== Guided entry of tail-anchored proteins factor 3, ATPase (GET3) in Equus caballus ==

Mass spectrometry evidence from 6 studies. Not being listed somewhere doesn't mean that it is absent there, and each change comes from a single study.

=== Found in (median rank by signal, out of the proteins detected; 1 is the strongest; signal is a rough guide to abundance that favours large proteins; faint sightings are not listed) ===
common digital extensor tendon — rank 960 of 3800 (1 study)
superficial digital flexor tendon — rank 1100 of 4600 (1 study)
endometrium — rank 740 of 2000 (1 study)
myofibroblasts — rank 1000 of 3200 (1 study)
deep digital flexor tendon — rank 1100 of 3900 (1 study)
left atrium — rank 1200 of 2800 (2 studies, 860 to 1600)
articular cartilage — rank 1400 of 3000 (1 study)
left ventricle — rank 1700 of 2700 (1 study)
right atrium — rank 1900 of 3000 (1 study)